Tetratricopeptide repeat domain 39C (TTC39C), Sus scrofa

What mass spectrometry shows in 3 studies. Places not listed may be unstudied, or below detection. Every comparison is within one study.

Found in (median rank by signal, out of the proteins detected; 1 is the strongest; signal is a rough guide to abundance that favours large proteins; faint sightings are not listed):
• pituitary gland: rank 3900 of 6400 (1 study)
• liver: rank 3800 of 5600 (1 study)
• pancreas: rank 4700 of 6900 (1 study)